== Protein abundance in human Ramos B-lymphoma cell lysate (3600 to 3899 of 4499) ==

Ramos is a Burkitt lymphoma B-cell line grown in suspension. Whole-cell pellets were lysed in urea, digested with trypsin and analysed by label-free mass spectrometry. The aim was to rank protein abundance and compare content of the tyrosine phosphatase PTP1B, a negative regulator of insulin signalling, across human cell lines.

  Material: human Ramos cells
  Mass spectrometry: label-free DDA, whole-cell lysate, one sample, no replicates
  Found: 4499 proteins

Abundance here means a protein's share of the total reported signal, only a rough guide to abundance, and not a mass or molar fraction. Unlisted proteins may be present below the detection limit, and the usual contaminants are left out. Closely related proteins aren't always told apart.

ZC3H12D: 5.1 ppm; EPN2: 5.1 ppm; BAZ2A: 5.1 ppm; ESS2: 5.1 ppm; EP400: 5.1 ppm; PIAS4: 5.1 ppm; CHCHD5: 5.1 ppm; COG4: 5.1 ppm; MPC2: 5 ppm; ELL: 5 ppm; HAUS4: 5 ppm; ATXN2: 5 ppm; MTMR14: 5 ppm; ZYG11B: 5 ppm; NAA35: 5 ppm; EMC3: 5 ppm; PIK3R1: 5 ppm; ATF7IP: 5 ppm; VIPAS39: 5 ppm; RAP2B: 5 ppm; AVEN: 5 ppm; DFFB: 4.9 ppm; PLEKHO2: 4.9 ppm; TUBB2B: 4.9 ppm; RPS19BP1: 4.9 ppm; BICD1: 4.9 ppm; KTI12: 4.9 ppm.
SP100: 4.9 ppm; POP5: 4.9 ppm; CENPH: 4.9 ppm; TRAPPC8: 4.9 ppm; ATF2: 4.9 ppm; HPCAL1: 4.9 ppm; TEFM: 4.9 ppm; POLR1H: 4.9 ppm; NOC2L: 4.9 ppm; TRIM26: 4.8 ppm; CCNL2: 4.8 ppm; MFF: 4.8 ppm; USF2: 4.8 ppm; SYCE1: 4.8 ppm; TYSND1: 4.8 ppm; PHC3: 4.8 ppm; SCFD2: 4.8 ppm; OAS3: 4.8 ppm; KHDC4: 4.8 ppm; TSEN34: 4.8 ppm; HS1BP3: 4.8 ppm; GTF3C2: 4.8 ppm; DDX10: 4.8 ppm; AVL9: 4.8 ppm; IRAK4: 4.8 ppm; PTGR2: 4.7 ppm; SAP130: 4.7 ppm.
KYAT1: 4.7 ppm; HERC1: 4.7 ppm; MOCS2: 4.7 ppm; TMED1: 4.7 ppm; WNK1: 4.7 ppm; LXN: 4.7 ppm; COMMD6: 4.7 ppm; RPTOR: 4.7 ppm; PDSS2: 4.7 ppm; COQ3: 4.7 ppm; UBE2Z: 4.7 ppm; TARBP2: 4.7 ppm; C19orf25: 4.7 ppm; RBM45: 4.6 ppm; COMMD1: 4.6 ppm; CTU1: 4.6 ppm; POLE2: 4.6 ppm; REPIN1: 4.6 ppm; EARS2: 4.6 ppm; TBK1: 4.6 ppm; GTF2H1: 4.6 ppm; CDC20: 4.6 ppm; WIPI2: 4.6 ppm; SMTN: 4.5 ppm; MED29: 4.5 ppm; SUMF2: 4.5 ppm; ZWINT: 4.5 ppm.
ID1: 4.5 ppm; INIP: 4.5 ppm; TRPT1: 4.5 ppm; NOL8: 4.5 ppm; CLPB: 4.5 ppm; PXN: 4.5 ppm; CREBBP: 4.5 ppm; PMVK: 4.4 ppm; CAMK2G: 4.4 ppm; USP36: 4.4 ppm; JMJD1C: 4.4 ppm; HSPA4L: 4.4 ppm; CLEC2D: 4.4 ppm; APOBEC3F: 4.4 ppm; BLOC1S2: 4.4 ppm; STOM: 4.4 ppm; TTF2: 4.4 ppm; DCP1B: 4.4 ppm; SIK3: 4.3 ppm; GTF2H2: 4.3 ppm; ATP6V0A1: 4.3 ppm; PDK3: 4.3 ppm; SPAST: 4.3 ppm; SNX29P2: 4.3 ppm; NKAP: 4.3 ppm; NF1: 4.3 ppm; CWC22: 4.3 ppm.
VPS11: 4.2 ppm; DUS2: 4.2 ppm; BORCS7: 4.2 ppm; CMC1: 4.2 ppm; EXOC1: 4.2 ppm; STAT6: 4.2 ppm; SDF2: 4.2 ppm; KIF23: 4.2 ppm; RAD9A: 4.2 ppm; GFER: 4.2 ppm; CEP250: 4.2 ppm; NCAPG2: 4.2 ppm; NECAP1: 4.1 ppm; SRFBP1: 4.1 ppm; ATP6AP1: 4.1 ppm; NT5DC3: 4.1 ppm; SQLE: 4.1 ppm; UNC119: 4.1 ppm; ZFPM1: 4 ppm; RPAP1: 4 ppm; NDE1: 4 ppm; NUDT15: 4 ppm; FUCA2: 4 ppm; SMAD4: 4 ppm; HSF1: 4 ppm; DYNLT3: 4 ppm; ZMIZ1: 4 ppm.
POLR1E: 4 ppm; EMC7: 4 ppm; P4HTM: 4 ppm; UXT: 4 ppm; MNAT1: 4 ppm; COMMD10: 4 ppm; TIMM10: 4 ppm; SPR: 3.9 ppm; METTL16: 3.9 ppm; CCDC9: 3.9 ppm; AP1S2: 3.9 ppm; TOP2B: 3.9 ppm; PPHLN1: 3.9 ppm; MMTAG2: 3.9 ppm; PACS1: 3.9 ppm; RNF7: 3.9 ppm; C17orf75: 3.9 ppm; WDR53: 3.9 ppm; MTO1: 3.9 ppm; TNIP1: 3.9 ppm; PPP1R9B: 3.9 ppm; SHC1: 3.9 ppm; TAP2: 3.8 ppm; CAAP1: 3.8 ppm; PDE4D: 3.8 ppm; RETREG3: 3.8 ppm; TMEM192: 3.8 ppm.
HOOK3: 3.8 ppm; C3orf38: 3.8 ppm; MRPL32: 3.8 ppm; RNASEL: 3.8 ppm; DLGAP4: 3.8 ppm; MBD4: 3.8 ppm; DNTTIP1: 3.8 ppm; CCDC134: 3.8 ppm; NUFIP1: 3.8 ppm; DHRS11: 3.8 ppm; ITGB1BP1: 3.8 ppm; C2CD5: 3.8 ppm; SPRYD7: 3.8 ppm; ATP8A1: 3.7 ppm; CCM2: 3.7 ppm; STX4: 3.7 ppm; TMEM126A: 3.7 ppm; EXOC4: 3.7 ppm; BRIP1: 3.7 ppm; KIAA0930: 3.7 ppm; DENND4A: 3.7 ppm; AGK: 3.7 ppm; MED27: 3.7 ppm; CKAP2: 3.7 ppm; MORF4L2: 3.7 ppm; PAIP2B: 3.7 ppm; RHOF: 3.7 ppm.
UBR1: 3.7 ppm; ANAPC16: 3.7 ppm; MYL6B: 3.7 ppm; BLOC1S5: 3.7 ppm; NRBF2: 3.6 ppm; RAI1: 3.6 ppm; STK17B: 3.6 ppm; NAA30: 3.6 ppm; SMAP1: 3.6 ppm; WARS2: 3.6 ppm; HSPA2: 3.6 ppm; LNPK: 3.6 ppm; BOLA3: 3.5 ppm; RSF1: 3.5 ppm; TMF1: 3.5 ppm; RPUSD3: 3.5 ppm; NSL1: 3.5 ppm; CYB5R4: 3.5 ppm; SMG1: 3.5 ppm; TMEM165: 3.5 ppm; ZNF143: 3.5 ppm; PTPN6: 3.5 ppm; SLC25A32: 3.5 ppm; PPP4R3B: 3.5 ppm; MAP4K5: 3.5 ppm; PRKACB: 3.5 ppm; GALNT7: 3.5 ppm.
NCF2: 3.5 ppm; AMD1: 3.5 ppm; MID1IP1: 3.5 ppm; SFXN2: 3.5 ppm; ZDHHC5: 3.5 ppm; CHMP6: 3.5 ppm; GLE1: 3.4 ppm; ITPR3: 3.4 ppm; APTX: 3.4 ppm; DPH6: 3.4 ppm; LACC1: 3.4 ppm; ZC3HC1: 3.4 ppm; OTUD5: 3.4 ppm; RRAGC: 3.4 ppm; LUC7L: 3.4 ppm; GGA3: 3.4 ppm; TBC1D23: 3.4 ppm; DENND4C: 3.4 ppm; PEX3: 3.4 ppm; UTP11: 3.4 ppm; BCL7B: 3.4 ppm; INCENP: 3.3 ppm; TRAF4: 3.3 ppm; BLK: 3.3 ppm; MED23: 3.3 ppm; HPSE: 3.3 ppm; TRAF2: 3.3 ppm.
COQ5: 3.3 ppm; NANP: 3.3 ppm; RABGAP1: 3.3 ppm; ATF7: 3.3 ppm; ITPR1: 3.3 ppm; SKP2: 3.3 ppm; CKAP2L: 3.3 ppm; SMARCA2: 3.3 ppm; NIN: 3.3 ppm; AP4S1: 3.3 ppm; PRPF38B: 3.3 ppm; MED11: 3.3 ppm; AUP1: 3.3 ppm; UTP6: 3.3 ppm; CDC42SE2: 3.3 ppm; ZCCHC17: 3.3 ppm; CBX8: 3.3 ppm; SCCPDH: 3.2 ppm; LRSAM1: 3.2 ppm; UFSP2: 3.2 ppm; DPH1: 3.2 ppm; PHRF1: 3.2 ppm; HERPUD1: 3.2 ppm; BRCA1: 3.2 ppm; BSDC1: 3.2 ppm; FBXO30: 3.2 ppm; SPRYD4: 3.2 ppm.
THAP12: 3.2 ppm; RPS6KA6: 3.2 ppm; CARMIL2: 3.2 ppm; NFATC3: 3.2 ppm; CNOT8: 3.2 ppm; UQCR10: 3.2 ppm; CNPY4: 3.1 ppm; KIF20B: 3.1 ppm; PRKD2: 3.1 ppm; SPATS2: 3.1 ppm; CDK9: 3.1 ppm; RAB39B: 3.1 ppm; R3HDM1: 3.1 ppm; SP4: 3.1 ppm; NAA16: 3.1 ppm; ECSIT: 3.1 ppm; PIGK: 3.1 ppm; RDH14: 3.1 ppm; ARHGAP4: 3.1 ppm; WDSUB1: 3.1 ppm; DOK1: 3 ppm; KIAA1143: 3 ppm; TRAPPC11: 3 ppm; RERE: 3 ppm; TSEN15: 3 ppm; ARFIP2: 3 ppm; FRA10AC1: 3 ppm.
MORC2: 3 ppm; ZC3H7A: 3 ppm; COPRS: 3 ppm.